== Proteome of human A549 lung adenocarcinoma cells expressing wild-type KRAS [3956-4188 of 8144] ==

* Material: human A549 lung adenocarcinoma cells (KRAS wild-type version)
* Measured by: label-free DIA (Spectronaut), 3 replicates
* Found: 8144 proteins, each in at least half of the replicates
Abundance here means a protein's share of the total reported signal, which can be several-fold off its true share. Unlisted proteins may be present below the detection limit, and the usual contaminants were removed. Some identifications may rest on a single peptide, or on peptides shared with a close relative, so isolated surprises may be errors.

gene	accession	abundance (ppm)
DDX51	Q8N8A6	25
WDR41	Q9HAD4	25
INTS5	Q6P9B9	25
USP34	Q70CQ2	25
PLPP3	O14495	25
RB1	P06400	25
PEG10	Q86TG7	25
CFAP36	Q96G28	25
NF2	P35240	25
NCKIPSD	Q9NZQ3	25
EXD2	Q9NVH0	25
UBE2G2	P60604	25
FANCI	Q9NVI1	25
AGO1	Q9UL18	25
F11R	Q9Y624	25
AMZ2	Q86W34	25
JPT1	Q9UK76	25
NHERF2	Q15599	25
C4orf3	C4orf3	25
MKLN1	Q9UL63	25
TMPRSS13	Q9BYE2	25
AGPAT1	Q99943	25
NOP9	Q86U38	25
GOLGA7	Q7Z5G4	25
VPS11	Q9H270	25
BNIP2	Q12982	25
CD55	P08174	25
PHLPP1	O60346	25
UAP1	Q16222	25
MED16	Q9Y2X0	25
SCAF1	Q9H7N4	25
MAD1L1	Q9Y6D9	24
PDCL	Q13371	24
ANLN	Q9NQW6	24
LPGAT1	Q92604	24
TBCK	Q8TEA7	24
MECR	Q9BV79	24
USP22	Q9UPT9	24
WDR5	P61964	24
MTMR2	Q13614	24
RAB23	Q9ULC3	24
SRR	Q9GZT4	24
PHKG2	P15735	24
CLTB	P09497	24
PECR	Q9BY49	24
COX5B	P10606	24
NTRK3	Q16288	24
NCAPD3	P42695	24
RPA3	P35244	24
MICAL3	Q7RTP6	24
RIOX2	Q8IUF8	24
CMTR2	Q8IYT2	24
PANK3	Q9H999	24
CC2D1B	Q5T0F9	24
NUDT9	Q9BW91	24
NDUFA2	O43678	24
MEA1	Q16626	24
ZNFX1	Q9P2E3	24
PHLDA2	Q53GA4	24
GNPDA2	Q8TDQ7	24
TMEM259	Q4ZIN3	24
COG3	Q96JB2	24
CASTOR2	A6NHX0	24
PEX13	Q92968	24
DIP2A	Q14689	24
CTIF	O43310	24
ELOVL7	A1L3X0	24
FNTB	P49356	24
TMUB2	Q71RG4	24
HMBS	P08397	24
P3H4	Q92791	24
EML1	O00423	24
LIMD1	Q9UGP4	24
MICU2	Q8IYU8	24
FARS2	O95363	24
VRK2	Q86Y07	24
FOXRED1	Q96CU9	24
ADAM15	Q13444	24
UTP4	Q969X6	24
TBC1D23	Q9NUY8	24
MED19	A0JLT2	24
MINDY3	Q9H8M7	24
PDE4D	Q08499	24
IRAK4	Q9NWZ3	24
PEX5	P50542	24
ISOC2	Q96AB3	24
PPP1R14A	Q96A00	24
WIPF2	Q8TF74	24
ARID1A	O14497	24
LMBR1	Q8WVP7	24
P3H3	Q8IVL6	24
TRMT1L	Q7Z2T5	24
GRK2	P25098	24
ARHGAP18	Q8N392	24
USP48	Q86UV5	24
GATAD2B	Q8WXI9	24
SPRYD7	Q5W111	24
DDX52	Q9Y2R4	24
JTB	O76095	24
BPGM	P07738	24
ARHGEF12	Q9NZN5	24
XIAP	P98170	24
MRFAP1	Q9Y605	24
LAMA3	Q16787	23
DVL2	O14641	23
PPP6R2	O75170	23
VPS26C	O14972	23
QSOX2	Q6ZRP7	23
WDR13	Q9H1Z4	23
UBAP1	Q9NZ09	23
HIRIP3	Q9BW71	23
ANXA13	P27216	23
FNBP1L	Q5T0N5	23
UTP18	Q9Y5J1	23
PEX3	P56589	23
SETD7	Q8WTS6	23
PPIL2	Q13356	23
ATAD5	Q96QE3	23
IQSEC2	Q5JU85	23
CARNMT1	Q8N4J0	23
TUBB8	Q3ZCM7	23
ATG2A	Q2TAZ0	23
NDUFA7	O95182	23
LAMTOR1	Q6IAA8	23
TRIM11	Q96F44	23
MMTAG2	Q9BU76	23
MOB3A	Q96BX8	23
LPCAT4	Q643R3	23
MTPAP	Q9NVV4	23
TBC1D10B	Q4KMP7	23
STX6	O43752	23
TIMM17A	Q99595	23
SGCD	Q92629	23
ALG8	Q9BVK2	23
CRAT	P43155	23
SPATA5L1	SPATA5L1	23
PRKAB1	Q9Y478	23
USE1	Q9NZ43	23
CAVIN2	O95810	23
GTF2H2C	Q6P1K8	23
PLSCR3	Q9NRY6	23
NPRL3	Q12980	23
SAFB	Q15424	23
ORMDL3	Q8N138	23
DIDO1	Q9BTC0	23
RSRC2	Q7L4I2	23
EBAG9	O00559	23
SNX7	Q9UNH6	23
CLGN	O14967	23
WASHC3	Q9Y3C0	23
TRIM65	Q6PJ69	23
PNMA2	Q9UL42	23
UBTF	P17480	23
ZNF548	Q8NEK5	23
CERT1	Q9Y5P4	23
EVA1A	Q9H8M9	23
HMCES	Q96FZ2	23
ITPR3	Q14573	23
ACADS	P16219	23
TNFAIP8	O95379	23
WIPF1	O43516	23
YIPF3	Q9GZM5	23
ZBTB8OS	Q8IWT0	23
PHAF1	Q9BSU1	23
TMEM87A	Q8NBN3	23
CLN5	O75503	23
SLC12A7	Q9Y666	23
PPIF	P30405	23
RAD1	O60671	23
POLG	P54098	23
ZNF639	Q9UID6	23
GCDH	Q92947	23
NKRF	O15226	23
SYS1	Q8N2H4	23
MRM1	Q6IN84	23
ERG28	Q9UKR5	23
BBX	Q8WY36	23
TIMM10B	Q9Y5J6	23
WRNIP1	Q96S55	23
MAP4K4	O95819	23
RALBP1	Q15311	23
CD320	Q9NPF0	23
TMEM160	Q9NX00	23
BPTF	Q12830	23
PNKP	Q96T60	23
MRGBP	Q9NV56	23
PEX14	O75381	23
RIOK1	Q9BRS2	23
CNNM4	Q6P4Q7	23
PBRM1	Q86U86	23
PCLAF	Q15004	23
CYSTM1	Q9H1C7	23
DPYSL4	O14531	23
TANC1	Q9C0D5	23
TRIM24	O15164	23
LYAR	Q9NX58	23
GALC	P54803	23
SH3GLB1	Q9Y371	23
GFM2	Q969S9	23
UCKL1	Q9NWZ5	23
NCAPG2	Q86XI2	23
STK10	O94804	23
RRAGC	Q9HB90	23
XAB2	Q9HCS7	23
WDR6	Q9NNW5	23
STAT2	P52630	23
GNB1L	Q9BYB4	23
NAPG	Q99747	23
XPR1	Q9UBH6	22
YAP1	P46937	22
ITGB4	P16144	22
RABIF	P47224	22
SHKBP1	Q8TBC3	22
APP	P05067	22
B4GALT4	O60513	22
QSER1	Q2KHR3	22
PTGFRN	Q9P2B2	22
CSGALNACT1	Q8TDX6	22
AXL	P30530	22
IRAK1	P51617	22
ABCB10	Q9NRK6	22
USP13	Q92995	22
HIP1R	O75146	22
WDR62	O43379	22
CCDC134	Q9H6E4	22
ECSIT	Q9BQ95	22
CYP24A1	Q07973	22
NMES1	Q9C002	22
DR1	Q01658	22
ACAP2	Q15057	22
MRPL55	Q7Z7F7	22
TMA16	Q96EY4	22
TJP2	Q9UDY2	22